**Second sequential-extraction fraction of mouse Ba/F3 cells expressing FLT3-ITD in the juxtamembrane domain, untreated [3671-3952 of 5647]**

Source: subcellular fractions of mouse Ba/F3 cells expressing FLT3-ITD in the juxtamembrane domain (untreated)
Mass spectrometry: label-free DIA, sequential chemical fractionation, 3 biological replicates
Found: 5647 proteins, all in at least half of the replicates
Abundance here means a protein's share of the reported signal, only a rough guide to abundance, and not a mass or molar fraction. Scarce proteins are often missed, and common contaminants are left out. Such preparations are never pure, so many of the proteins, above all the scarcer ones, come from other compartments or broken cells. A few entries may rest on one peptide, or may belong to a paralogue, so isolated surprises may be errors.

3671. Rcor3 – REST corepressor 3 | 17 ppm, annotated in: nucleus
3672. Osbpl9 – Oxysterol-binding protein-related protein 9 | 17 ppm, annotated in: late endosome membrane and Golgi
3673. Cnot4 – CCR4-NOT transcription complex subunit 4 | 17 ppm, annotated in: cytoplasm and nucleus
3674. Tmem9b – Transmembrane protein 9B | 17 ppm, annotated in: lysosome and early endosome membrane
3675. Ino80c – INO80 complex subunit C | 17 ppm, annotated in: nucleus
3676. Tut7 – Terminal uridylyltransferase 7 | 17 ppm, annotated in: cytoplasm
3677. Sertad2 – SERTA domain-containing protein 2 | 17 ppm, annotated in: nucleus and cytoplasm
3678. Rdh11 – Retinol dehydrogenase 11 | 16 ppm, annotated in: endoplasmic reticulum
3679. Fam117b – Protein FAM117B | 16 ppm
3680. Rasal3 – RAS protein activator like-3 | 16 ppm, annotated in: cytoplasm and cell cortex
3681. Pcnt – Pericentrin | 16 ppm, annotated in: cytoplasm and cytoskeleton
3682. Rwdd1 – RWD domain-containing protein 1 | 16 ppm
3683. Rgs3 – Regulator of G-protein signaling 3 | 16 ppm, annotated in: cytoplasm and cell membrane
3684. Rab32 – Ras-related protein Rab-32 | 16 ppm, annotated in: mitochondrion and cytoplasmic vesicle
3685. Mrpl24 – Large ribosomal subunit protein uL24m | 16 ppm, annotated in: mitochondrion
3686. Slx4 – Structure-specific endonuclease subunit SLX4 | 16 ppm, annotated in: nucleus
3687. Ldlr – Low-density lipoprotein receptor | 16 ppm, annotated in: cell membrane and membrane
3688. Msantd2 – Myb/SANT-like DNA-binding domain-containing protein 2 | 16 ppm
3689. Dhx40 – Probable ATP-dependent RNA helicase DHX40 | 16 ppm
3690. Papss1 – Bifunctional 3'-phosphoadenosine 5'-phosphosulfate synthase 1 | 16 ppm
3691. Zfp809 – Zinc finger protein 809 | 16 ppm, annotated in: nucleus
3692. Tmem237 – Transmembrane protein 237 | 16 ppm, annotated in: membrane and cell projection
3693. Esco2 – N-acetyltransferase ESCO2 | 16 ppm, annotated in: nucleus and chromosome
3694. Znf687 – Zinc finger protein 687 | 16 ppm, annotated in: cytoplasm and nucleus
3695. Fzr1 – Fizzy-related protein homolog | 16 ppm
3696. Txndc9 – Thioredoxin domain-containing protein 9 | 16 ppm, annotated in: cytoplasm and nucleus
3697. Pfkfb3 | 16 ppm
3698. Togaram1 – TOG array regulator of axonemal microtubules protein 1 | 16 ppm, annotated in: cell projection and cilium
3699. Nfs1 – Cysteine desulfurase | 16 ppm, annotated in: mitochondrion
3700. Ilvbl – 2-hydroxyacyl-CoA lyase 2 | 16 ppm, found in 2 of 3, annotated in: endoplasmic reticulum
3701. Mrps7 – Small ribosomal subunit protein uS7m | 16 ppm, annotated in: mitochondrion
3702. Irf5 – Interferon regulatory factor 5 | 16 ppm, annotated in: cytoplasm and nucleus
3703. Ranbp9 – Ran-binding protein 9 | 16 ppm, annotated in: cytoplasm and cell membrane
3704. Snx4 – Sorting nexin-4 | 16 ppm, annotated in: early endosome and early endosome membrane
3705. Golga2 – Golgin subfamily A member 2 | 16 ppm, annotated in: Golgi and endoplasmic reticulum
3706. Jarid2 – Protein Jumonji | 16 ppm, annotated in: nucleus
3707. Traip – E3 ubiquitin-protein ligase TRAIP | 16 ppm, annotated in: nucleus and nucleoplasm
3708. Unc119b – Protein unc-119 homolog B | 16 ppm, annotated in: cell projection and cilium
3709. Mycbp2 – E3 ubiquitin-protein ligase MYCBP2 | 16 ppm, annotated in: nucleus and cell projection
3710. Lias – Lipoyl synthase, mitochondrial | 16 ppm, annotated in: mitochondrion
3711. Tcf3 – Transcription factor E2-alpha | 16 ppm, annotated in: nucleus
3712. Kif1bp | 16 ppm
3713. Plekhf2 – Pleckstrin homology domain-containing family F member 2 | 16 ppm, annotated in: early endosome membrane and endoplasmic reticulum
3714. Vps4a – Vacuolar protein sorting-associated protein 4A | 16 ppm, annotated in: late endosome membrane and midbody
3715. Bckdha – 2-oxoisovalerate dehydrogenase subunit alpha, mitochondrial | 16 ppm, annotated in: mitochondrion
3716. Tmem59 – Transmembrane protein 59 | 16 ppm, annotated in: late endosome membrane and lysosome
3717. Polr3b – DNA-directed RNA polymerase III subunit RPC2 | 16 ppm, annotated in: nucleus and cytoplasm
3718. Hibch – 3-hydroxyisobutyryl-CoA hydrolase, mitochondrial | 16 ppm, annotated in: mitochondrion
3719. Rps19bp1 – Active regulator of SIRT1 | 16 ppm, annotated in: nucleus and nucleolus
3720. Psmb10 – Proteasome subunit beta type-10 | 16 ppm, annotated in: cytoplasm and nucleus
3721. Uap1l1 – UDP-N-acetylhexosamine pyrophosphorylase-like protein 1 | 16 ppm
3722. Arhgef40 – Rho guanine nucleotide exchange factor 40 | 16 ppm, annotated in: cytoplasm
3723. Mrps15 – Small ribosomal subunit protein uS15m | 16 ppm, annotated in: mitochondrion
3724. Abraxas2 – BRISC complex subunit Abraxas 2 | 16 ppm, annotated in: cytoplasm and nucleus
3725. Pbx1 – Pre-B-cell leukemia transcription factor 1 | 16 ppm, annotated in: nucleus
3726. Rela – Transcription factor p65 | 16 ppm, annotated in: nucleus and cytoplasm
3727. Snrnp35 – U11/U12 small nuclear ribonucleoprotein 35 kDa protein | 16 ppm, annotated in: nucleus
3728. Psrc1 – Proline/serine-rich coiled-coil protein 1 | 16 ppm, annotated in: cytoplasm and cytoskeleton
3729. Pttg1ip – Pituitary tumor-transforming gene 1 protein-interacting protein | 16 ppm, annotated in: cell membrane and cytoplasm
3730. Acot9 – Acyl-coenzyme A thioesterase 9, mitochondrial | 16 ppm, annotated in: mitochondrion
3731. Ccm2 – Cerebral cavernous malformations protein 2 homolog | 16 ppm, annotated in: cytoplasm
3732. Fads2 – Acyl-CoA 6-desaturase | 16 ppm, annotated in: endoplasmic reticulum
3733. Ube2g1 – Ubiquitin-conjugating enzyme E2 G1 | 16 ppm
3734. Stxbp3 – Syntaxin-binding protein 3 | 16 ppm, annotated in: cytoplasm and cytosol
3735. Ftsj1 – tRNA (cytidine(32)/guanosine(34)-2'-O)-methyltransferase | 16 ppm, found in 2 of 3, annotated in: cytoplasm and nucleus
3736. Ltv1 – Protein LTV1 homolog | 16 ppm
3737. Ddx11 – ATP-dependent DNA helicase DDX11 | 16 ppm, annotated in: nucleus and nucleolus
3738. Nit2 – Omega-amidase NIT2 | 16 ppm, annotated in: cytoplasm
3739. Nras – GTPase NRas | 16 ppm, annotated in: cell membrane and Golgi
3740. Hinfp – Histone H4 transcription factor | 16 ppm, annotated in: nucleus
3741. Aldh16a1 – Aldehyde dehydrogenase family 16 member A1 | 16 ppm
3742. Pcbp4 – Poly(rC)-binding protein 4 | 16 ppm, annotated in: cytoplasm
3743. Itgb6 – Integrin beta-6 | 16 ppm, annotated in: cell membrane and cell junction
3744. Htt – Huntingtin | 16 ppm, annotated in: cytoplasm and nucleus
3745. Arhgap28 – Rho GTPase-activating protein 28 | 16 ppm
3746. Trub2 – Pseudouridylate synthase TRUB2, mitochondrial | 16 ppm, found in 2 of 3, annotated in: mitochondrion
3747. Dennd3 – DENN domain-containing protein 3 | 16 ppm, annotated in: cytoplasm
3748. Sepsecs – O-phosphoseryl-tRNA(Sec) selenium transferase | 16 ppm, annotated in: cytoplasm
3749. Mrpl45 – Large ribosomal subunit protein mL45 | 16 ppm, annotated in: mitochondrion
3750. Cdc45 – Cell division control protein 45 homolog | 16 ppm, annotated in: nucleus
3751. Surf6 – Surfeit locus protein 6 | 16 ppm, annotated in: nucleus and nucleoplasm
3752. Mrpl40 – Large ribosomal subunit protein mL40 | 16 ppm, annotated in: mitochondrion
3753. Cryz – Quinone oxidoreductase | 16 ppm, annotated in: cytoplasm
3754. Fbxo11 – F-box only protein 11 | 16 ppm, annotated in: nucleus and chromosome
3755. Med13l – Mediator of RNA polymerase II transcription subunit 13-like | 15 ppm, annotated in: nucleus
3756. Guk1 – Guanylate kinase | 15 ppm, annotated in: photoreceptor inner segment and cytoplasm
3757. Hltf – Helicase-like transcription factor | 15 ppm, annotated in: cytoplasm and nucleus
3758. Mtpap – Poly(A) RNA polymerase, mitochondrial | 15 ppm, annotated in: cytoplasm and mitochondrion
3759. Ttf1 – Transcription termination factor 1 | 15 ppm, annotated in: nucleus and nucleolus
3760. Ccny – Cyclin-Y | 15 ppm, annotated in: cell membrane
3761. Pop4 – Ribonuclease P protein subunit p29 | 15 ppm, annotated in: nucleus and nucleolus
3762. Mrpl39 – Large ribosomal subunit protein mL39 | 15 ppm, annotated in: mitochondrion
3763. Fam120b – Constitutive coactivator of peroxisome proliferator-activated receptor gamma | 15 ppm, annotated in: nucleus
3764. Mmtag2 – Multiple myeloma tumor-associated protein 2 homolog | 15 ppm
3765. Dpp9 – Dipeptidyl peptidase 9 | 15 ppm, annotated in: cytoplasm and cytosol
3766. Cdc123 – Translation initiation factor eIF2 assembly protein | 15 ppm, annotated in: cytoplasm
3767. Hmgxb4 | 15 ppm
3768. Alpl – Alkaline phosphatase, tissue-nonspecific isozyme | 15 ppm, annotated in: cell membrane and extracellular vesicle membrane
3769. Kif14 – Kinesin-like protein KIF14 | 15 ppm, annotated in: nucleus and cytoplasm
3770. Sh3glb2 – Endophilin-B2 | 15 ppm, annotated in: cytoplasm
3771. Ankle2 – Ankyrin repeat and LEM domain-containing protein 2 | 15 ppm, annotated in: endoplasmic reticulum
3772. Slc18a2 – Synaptic vesicular amine transporter | 15 ppm, annotated in: cytoplasmic vesicle and secretory vesicle
3773. Nudt18 – 8-oxo-dGDP phosphatase NUDT18 | 15 ppm
3774. Sell – L-selectin | 15 ppm, annotated in: cell membrane
3775. Srpk2 – SRSF protein kinase 2 | 15 ppm, annotated in: cytoplasm and nucleus
3776. Lamtor3 – Ragulator complex protein LAMTOR3 | 15 ppm, annotated in: late endosome membrane
3777. Mmut – Methylmalonyl-CoA mutase, mitochondrial | 15 ppm, annotated in: mitochondrion and cytoplasm
3778. Usp4 – Ubiquitin carboxyl-terminal hydrolase 4 | 15 ppm, annotated in: cytoplasm and nucleus
3779. Itgb2 – Integrin beta-2 | 15 ppm, annotated in: cell membrane and membrane raft
3780. Msra – Mitochondrial peptide methionine sulfoxide reductase | 15 ppm, annotated in: mitochondrion and cytoplasm
3781. Dph6 – Diphthine--ammonia ligase | 15 ppm, found in 2 of 3
3782. H6pd – GDH/6PGL endoplasmic bifunctional protein | 15 ppm, annotated in: endoplasmic reticulum
3783. Ubn1 – Ubinuclein-1 | 15 ppm, annotated in: nucleus and nucleoplasm
3784. Brd1 – Bromodomain-containing protein 1 | 15 ppm, annotated in: nucleus and chromosome
3785. Sort1 – Sortilin | 15 ppm, annotated in: Golgi and endosome membrane
3786. Smc1b – Structural maintenance of chromosomes protein 1B | 15 ppm, found in 2 of 3, annotated in: nucleus and chromosome
3787. Parp9 – Protein mono-ADP-ribosyltransferase PARP9 | 15 ppm, annotated in: cytoplasm and cytosol
3788. Dnph1 – 5-hydroxymethyl-dUMP N-hydrolase | 15 ppm, annotated in: cytoplasm and nucleus
3789. Bphl – Serine hydrolase BPHL | 15 ppm, annotated in: mitochondrion
3790. Triobp – TRIO and F-actin-binding protein | 15 ppm, annotated in: nucleus and cytoplasm
3791. Tm9sf4 – Transmembrane 9 superfamily member 4 | 15 ppm, annotated in: membrane and Golgi
3792. Elp4 – Elongator complex protein 4 | 15 ppm, annotated in: cytoplasm and nucleus
3793. Man2a2 – Alpha-mannosidase 2x | 15 ppm, annotated in: Golgi
3794. Aars2 – Alanine--tRNA ligase, mitochondrial | 15 ppm, annotated in: mitochondrion
3795. Tarbp1 – tRNA (guanosine(18)-2'-O)-methyltransferase TARBP1 | 15 ppm
3796. St3gal4 – CMP-N-acetylneuraminate-beta-galactosamide-alpha-2,3-sialyltransferase 4 | 15 ppm, annotated in: Golgi
3797. Npepl1 – Probable aminopeptidase NPEPL1 | 15 ppm
3798. Rasa2 – Ras GTPase-activating protein 2 | 15 ppm, annotated in: cell membrane
3799. Rad1 – Cell cycle checkpoint protein RAD1 | 15 ppm, annotated in: nucleus
3800. Mrps6 – Small ribosomal subunit protein bS6m | 15 ppm, found in 2 of 3, annotated in: mitochondrion
3801. Grb7 – Growth factor receptor-bound protein 7 | 15 ppm, annotated in: cytoplasm and cell projection
3802. Nipsnap2 – Protein NipSnap homolog 2 | 15 ppm, annotated in: mitochondrion and cytoplasm
3803. Usp15 – Ubiquitin carboxyl-terminal hydrolase 15 | 15 ppm, annotated in: cytoplasm and nucleus
3804. Ppp1r37 – Protein phosphatase 1 regulatory subunit 37 | 15 ppm
3805. Six5 – Homeobox protein SIX5 | 15 ppm, annotated in: nucleus
3806. Ethe1 – Persulfide dioxygenase ETHE1, mitochondrial | 15 ppm, annotated in: cytoplasm and nucleus
3807. Jmy – Junction-mediating and -regulatory protein | 15 ppm, annotated in: nucleus and cytoplasmic vesicle
3808. Lyz2 – Lysozyme C-2 | 15 ppm, annotated in: secreted
3809. Mon1b – Vacuolar fusion protein MON1 homolog B | 15 ppm
3810. Srgn – Serglycin | 15 ppm, annotated in: cytoplasmic granule and cytolytic granule
3811. Lyrm4 – LYR motif-containing protein 4 | 15 ppm, annotated in: mitochondrion and nucleus
3812. Man1a2 – Mannosyl-oligosaccharide 1,2-alpha-mannosidase IB | 15 ppm, annotated in: Golgi
3813. Hikeshi – Protein Hikeshi | 15 ppm, annotated in: cytoplasm and cytosol
3814. Golgb1 | 15 ppm
3815. Phrf1 – PHD and RING finger domain-containing protein 1 | 15 ppm
3816. Dnmt3b – DNA (cytosine-5)-methyltransferase 3B | 15 ppm, annotated in: nucleus
3817. Lgmn – Legumain | 15 ppm, annotated in: lysosome
3818. Itgb1bp1 – Integrin beta-1-binding protein 1 | 15 ppm, annotated in: nucleus and cytoplasm
3819. Ttc9c – Tetratricopeptide repeat protein 9C | 15 ppm
3820. Supv3l1 – ATP-dependent RNA helicase SUPV3L1, mitochondrial | 15 ppm, annotated in: nucleus and mitochondrion
3821. Mon2 – Protein MON2 homolog | 15 ppm, annotated in: early endosome membrane
3822. Ykt6 – Synaptobrevin homolog YKT6 | 15 ppm, annotated in: cytoplasm and cytosol
3823. Gbe1 – 1,4-alpha-glucan-branching enzyme | 15 ppm
3824. Znf318 – Zinc finger protein 318 | 15 ppm, annotated in: nucleus
3825. Abl1 – Tyrosine-protein kinase ABL1 | 15 ppm, annotated in: cytoplasm and cytoskeleton
3826. Cxxc5 – CXXC-type zinc finger protein 5 | 15 ppm, annotated in: nucleus and cytoplasm
3827. Rap2a – Ras-related protein Rap-2a | 15 ppm, annotated in: midbody and cell projection
3828. Skiv2l | 15 ppm
3829. Eef1akmt1 – EEF1A lysine methyltransferase 1 | 15 ppm, annotated in: cytoplasm
3830. Tiprl – TIP41-like protein | 15 ppm, annotated in: cytoplasm
3831. Ccdc174 – Coiled-coil domain-containing protein 174 | 15 ppm, annotated in: nucleus
3832. Tgs1 – Trimethylguanosine synthase | 15 ppm, annotated in: cytoplasm and nucleus
3833. Trim27 – Zinc finger protein RFP | 15 ppm, annotated in: nucleus and cytoplasm
3834. Zfp384 | 15 ppm
3835. Ubr4 – E3 ubiquitin-protein ligase UBR4 | 15 ppm, annotated in: cytoplasm and cytoskeleton
3836. Bag4 – BAG family molecular chaperone regulator 4 | 15 ppm, annotated in: cytoplasm
3837. Rtel1 – Regulator of telomere elongation helicase 1 | 15 ppm, annotated in: nucleus
3838. Idua – Alpha-L-iduronidase | 15 ppm, annotated in: lysosome
3839. Znf608 – Zinc finger protein 608 | 15 ppm
3840. Nfx1 – Transcriptional repressor NF-X1 | 14 ppm, annotated in: nucleus
3841. Gna13 – Guanine nucleotide-binding protein subunit alpha-13 | 14 ppm, annotated in: membrane and melanosome
3842. Polr2k – DNA-directed RNA polymerases I, II, and III subunit RPABC4 | 14 ppm, annotated in: nucleus and nucleolus
3843. Ptpra – Receptor-type tyrosine-protein phosphatase alpha | 14 ppm, annotated in: cell membrane and cell junction
3844. Atxn7l3 – Ataxin-7-like protein 3 | 14 ppm, annotated in: nucleus
3845. Atp5po – ATP synthase peripheral stalk subunit OSCP, mitochondrial | 14 ppm, found in 2 of 3, annotated in: mitochondrion
3846. E2f6 – Transcription factor E2F6 | 14 ppm, annotated in: nucleus
3847. Telo2 – Telomere length regulation protein TEL2 homolog | 14 ppm, annotated in: cytoplasm and membrane
3848. Rictor – Rapamycin-insensitive companion of mTOR | 14 ppm, annotated in: cell membrane and endoplasmic reticulum
3849. Gpsm3 – G-protein-signaling modulator 3 | 14 ppm, annotated in: cytoplasm
3850. Alas1 – 5-aminolevulinate synthase, non-specific, mitochondrial | 14 ppm, annotated in: mitochondrion
3851. Gda – Guanine deaminase | 14 ppm
3852. Ccdc88b – Coiled-coil domain-containing protein 88B | 14 ppm, annotated in: membrane and cytoplasm
3853. Mrps16 – Small ribosomal subunit protein bS16m | 14 ppm, annotated in: mitochondrion
3854. Stat6 – Signal transducer and transcription activator 6 | 14 ppm, annotated in: cytoplasm and nucleus
3855. Rexo1 – RNA exonuclease 1 homolog | 14 ppm, annotated in: nucleus
3856. Flot1 – Flotillin-1 | 14 ppm, annotated in: cell membrane and endosome
3857. Fignl1 – Fidgetin-like protein 1 | 14 ppm, annotated in: nucleus and cytoplasm
3858. Timm8a1 – Mitochondrial import inner membrane translocase subunit Tim8 A | 14 ppm, annotated in: mitochondrion
3859. Pimreg – Protein PIMREG | 14 ppm, annotated in: nucleus and nucleolus
3860. Strip1 – Striatin-interacting protein 1 | 14 ppm, annotated in: cytoplasm
3861. Foxn3 – Forkhead box protein N3 | 14 ppm, annotated in: nucleus
3862. Msantd4 – Myb/SANT-like DNA-binding domain-containing protein 4 | 14 ppm
3863. Gm16286 | 14 ppm
3864. Pop7 – Ribonuclease P protein subunit p20 | 14 ppm, annotated in: nucleus and nucleolus
3865. Taf13 – Transcription initiation factor TFIID subunit 13 | 14 ppm, annotated in: nucleus
3866. Pxn – Paxillin | 14 ppm, annotated in: cytoplasm and cytoskeleton
3867. Acad8 – Isobutyryl-CoA dehydrogenase, mitochondrial | 14 ppm, annotated in: mitochondrion
3868. Kif15 – Kinesin-like protein KIF15 | 14 ppm, annotated in: cytoplasm and cytoskeleton
3869. Mycn – N-myc proto-oncogene protein | 14 ppm, annotated in: nucleus
3870. Isca2 – Iron-sulfur cluster assembly 2 homolog, mitochondrial | 14 ppm, annotated in: mitochondrion
3871. Irf9 – Interferon regulatory factor 9 | 14 ppm, annotated in: nucleus
3872. Lyplal1 – Lysophospholipase-like protein 1 | 14 ppm, found in 2 of 3, annotated in: cytoplasm and cytosol
3873. Cpd – Carboxypeptidase D | 14 ppm, annotated in: cell membrane
3874. Gapvd1 – GTPase-activating protein and VPS9 domain-containing protein 1 | 14 ppm, annotated in: membrane and endosome
3875. Mrpl21 – Large ribosomal subunit protein bL21m | 14 ppm, annotated in: mitochondrion
3876. Rpp14 – Ribonuclease P protein subunit p14 | 14 ppm, annotated in: nucleus and nucleolus
3877. Plin3 – Perilipin-3 | 14 ppm, annotated in: lipid droplet and endosome membrane
3878. Ppp1r14b – Protein phosphatase 1 regulatory subunit 14B | 14 ppm, annotated in: cytoplasm
3879. Lgals9 – Galectin-9 | 14 ppm, annotated in: cytoplasm and nucleus
3880. Scamp4 – Secretory carrier-associated membrane protein 4 | 14 ppm, annotated in: membrane
3881. Scly – Selenocysteine lyase | 14 ppm, annotated in: cytoplasm and cytosol
3882. Nif3l1 – NIF3-like protein 1 | 14 ppm, annotated in: cytoplasm and nucleus
3883. Armc10 – Armadillo repeat-containing protein 10 | 14 ppm, annotated in: endoplasmic reticulum and mitochondrion
3884. Rexo4 – RNA exonuclease 4 | 14 ppm, annotated in: nucleus and nucleolus
3885. Far1 – Fatty acyl-CoA reductase 1 | 14 ppm, annotated in: peroxisome
3886. Casp9 – Caspase-9 | 14 ppm
3887. Mtmr2 – Phosphatidylinositol-3,5-bisphosphate 3-phosphatase MTMR2 | 14 ppm, annotated in: cytoplasm and early endosome membrane
3888. 1600014C10Rik | 14 ppm
3889. Dot1l | 14 ppm
3890. Polr3c – DNA-directed RNA polymerase III subunit RPC3 | 14 ppm, annotated in: nucleus
3891. Trappc9 – Trafficking protein particle complex subunit 9 | 14 ppm, annotated in: Golgi and endoplasmic reticulum
3892. Rufy1 – RUN and FYVE domain-containing protein 1 | 14 ppm, annotated in: early endosome membrane
3893. Sufu – Suppressor of fused homolog | 14 ppm, annotated in: cytoplasm and nucleus
3894. Ankmy2 – Ankyrin repeat and MYND domain-containing protein 2 | 14 ppm, annotated in: cell projection and cilium
3895. Tcf25 – Ribosome quality control complex subunit TCF25 | 14 ppm, annotated in: nucleus and cytoplasm
3896. Ctdp1 – RNA polymerase II subunit A C-terminal domain phosphatase | 14 ppm, annotated in: nucleus and cytoplasm
3897. Orai1 – Calcium release-activated calcium channel protein 1 | 14 ppm, annotated in: cell membrane and basolateral cell membrane
3898. Ing5 – Inhibitor of growth protein 5 | 14 ppm, annotated in: nucleus and chromosome
3899. Stk17b – Serine/threonine-protein kinase 17B | 14 ppm, annotated in: nucleus and cell membrane
3900. Nrip1 – Nuclear receptor-interacting protein 1 | 14 ppm, annotated in: nucleus
3901. Tdg – G/T mismatch-specific thymine DNA glycosylase | 14 ppm, annotated in: nucleus
3902. Nol4l – Nucleolar protein 4-like | 14 ppm
3903. Bahd1 – Bromo adjacent homology domain-containing 1 protein | 14 ppm, annotated in: nucleus and chromosome
3904. Lzic – Protein LZIC | 14 ppm
3905. Gfpt1 – Glutamine--fructose-6-phosphate aminotransferase [isomerizing] 1 | 14 ppm
3906. Golga5 – Golgin subfamily A member 5 | 14 ppm, annotated in: Golgi
3907. Bcl10 – B-cell lymphoma/leukemia 10 | 14 ppm, annotated in: cytoplasm and membrane raft
3908. Capn2 – Calpain-2 catalytic subunit | 14 ppm, annotated in: cytoplasm and cell membrane
3909. D8Ertd738e – Leydig cell tumor 10 kDa protein homolog | 14 ppm
3910. Tab1 – TGF-beta-activated kinase 1 and MAP3K7-binding protein 1 | 14 ppm, annotated in: cytoplasm and cytosol
3911. Slc30a1 – Proton-coupled zinc antiporter SLC30A1 | 14 ppm, annotated in: cell membrane and basolateral cell membrane
3912. Wbp2 – WW domain-binding protein 2 | 14 ppm, annotated in: cytoplasm and nucleus
3913. Drosha – Ribonuclease 3 | 14 ppm, annotated in: nucleus and nucleolus
3914. Yipf3 – Protein YIPF3 | 14 ppm, annotated in: cell membrane and Golgi
3915. Tbc1d9b – TBC1 domain family member 9B | 14 ppm, annotated in: membrane
3916. Epsti1 – Epithelial-stromal interaction protein 1 | 14 ppm
3917. Elp3 – Elongator complex protein 3 | 14 ppm, annotated in: cytoplasm and nucleus
3918. Nkrf – NF-kappa-B-repressing factor | 14 ppm, annotated in: nucleus and nucleolus
3919. Paxx – Protein PAXX | 14 ppm, annotated in: nucleus and chromosome
3920. Nagpa – N-acetylglucosamine-1-phosphodiester alpha-N-acetylglucosaminidase | 14 ppm, annotated in: Golgi
3921. Bag1 – BAG family molecular chaperone regulator 1 | 14 ppm, annotated in: nucleus and cytoplasm
3922. Abcd3 – ATP-binding cassette sub-family D member 3 | 14 ppm, annotated in: peroxisome
3923. Ect2 – Protein ECT2 | 14 ppm, annotated in: nucleus and cytoplasm
3924. Igsf1 – Immunoglobulin superfamily member 1 | 14 ppm, annotated in: membrane and secreted
3925. Ttc39b – Tetratricopeptide repeat protein 39B | 14 ppm
3926. Nfkb1 – Nuclear factor NF-kappa-B p105 subunit | 14 ppm, annotated in: cytoplasm and nucleus
3927. Gltp – Glycolipid transfer protein | 14 ppm, annotated in: cytoplasm
3928. Zwint – Outer kinetochore KNL1 complex subunit ZWINT | 14 ppm, annotated in: nucleus and chromosome
3929. Mrpl19 – Large ribosomal subunit protein bL19m | 14 ppm, annotated in: mitochondrion
3930. Zw10 – Centromere/kinetochore protein zw10 homolog | 14 ppm, annotated in: cytoplasm and endoplasmic reticulum
3931. Pofut1 – GDP-fucose protein O-fucosyltransferase 1 | 14 ppm, annotated in: endoplasmic reticulum
3932. Stk25 – Serine/threonine-protein kinase 25 | 14 ppm, annotated in: cytoplasm and Golgi
3933. Proser1 – Proline and serine-rich protein 1 | 14 ppm
3934. Jade1 – Protein Jade-1 | 14 ppm, annotated in: nucleus and chromosome
3935. Rfx7 – DNA-binding protein RFX7 | 14 ppm, annotated in: nucleus
3936. Prkca – Protein kinase C alpha type | 13 ppm, annotated in: cytoplasm and cell membrane
3937. Kri1 – Protein KRI1 homolog | 13 ppm
3938. Twf1 – Twinfilin-1 | 13 ppm, annotated in: cytoplasm and cytoskeleton
3939. Rsl24d1 – Probable ribosome biogenesis protein RLP24 | 13 ppm, annotated in: nucleus and nucleolus
3940. Txnrd2 – Thioredoxin reductase 2, mitochondrial | 13 ppm, annotated in: mitochondrion
3941. Znf568 – Zinc finger protein 568 | 13 ppm, annotated in: nucleus
3942. Lxn – Latexin | 13 ppm, annotated in: cytoplasm
3943. Ino80b – INO80 complex subunit B | 13 ppm, annotated in: nucleus and nucleolus
3944. Bmi1 – Polycomb complex protein BMI-1 | 13 ppm, annotated in: nucleus and cytoplasm
3945. Arhgap25 – Rho GTPase-activating protein 25 | 13 ppm
3946. Cnot8 – CCR4-NOT transcription complex subunit 8 | 13 ppm, annotated in: cytoplasm and nucleus
3947. Rala – Ras-related protein Ral-A | 13 ppm, annotated in: cell membrane and cleavage furrow
3948. Ptgr2 – Prostaglandin reductase 2 | 13 ppm, annotated in: cytoplasm
3949. Cmip – C-Maf-inducing protein | 13 ppm, annotated in: nucleus and cytoplasm
3950. Slc38a2 – Sodium-coupled neutral amino acid symporter 2 | 13 ppm, annotated in: cell membrane
3951. Ppm1b – Protein phosphatase 1B | 13 ppm, annotated in: cytoplasm and cytosol
3952. Fdx1 – Adrenodoxin, mitochondrial | 13 ppm, annotated in: mitochondrion